# PIMT1 Protein-L-isoaspartate O-methyltransferase 1, Arabidopsis thaliana

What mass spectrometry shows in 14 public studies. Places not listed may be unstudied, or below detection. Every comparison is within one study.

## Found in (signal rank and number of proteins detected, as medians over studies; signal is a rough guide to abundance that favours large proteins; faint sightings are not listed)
cell suspension culture — no. 1900 of 4800 (1 study)
cultured cells — no. 1500 of 3100 (2 studies, 1400 to 1600)
seedling — no. 2400 of 6100 (5 studies, 1600 to 4100)
seed — no. 2800 of 7800 (1 study)
dry seed — no. 1700 of 2800 (1 study)
whole plant — no. 4200 of 8500 (2 studies, 4000 to 4500)

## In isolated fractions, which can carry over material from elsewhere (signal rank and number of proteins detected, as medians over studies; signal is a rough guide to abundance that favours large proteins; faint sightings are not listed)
cell suspension culture, soluble fraction — no. 810 of 6000 (1 study)

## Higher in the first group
Cvi-0 vs Col-0, imbibed seeds, monosomal fraction — seeds of Arabidopsis thaliana accession Cvi-0 vs seeds of Arabidopsis thaliana accession Col-0 — 4.9× (n=3)
Cvi-0 vs Col-0, imbibed seeds, polysomal fraction — seeds of Arabidopsis thaliana accession Cvi-0 vs seeds of Arabidopsis thaliana accession Col-0 — 4.4× (n=3)
carbon starvation vs control with carbon — Arabidopsis thaliana Col-0 plants — 1.5× (n=4)
nitrogen starvation vs control with nitrogen — Arabidopsis thaliana Col-0 plants — 1.8× (n=4)
carbon starvation vs control with carbon, in atg5 knockout — Arabidopsis thaliana plants — 4.6× (n=4)
carbon starvation vs control with carbon, in atg7 knockout — Arabidopsis thaliana plants — 1.9× (n=4); this study has 2 more such comparisons

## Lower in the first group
48 h white light vs 0 h (etiolated) — whole seedlings of Arabidopsis thaliana Col-0 grown 3 days in the dark — 1.8× (n=3)
72 h white light vs 0 h (etiolated) — whole seedlings of Arabidopsis thaliana Col-0 grown 3 days in the dark — 2.4× (n=3)
96 h white light vs 0 h (etiolated) — whole seedlings of Arabidopsis thaliana Col-0 grown 3 days in the dark — 2.7× (n=3)
nitrogen starvation vs control with nitrogen, in atg7 knockout — Arabidopsis thaliana plants — 1.6× (n=4)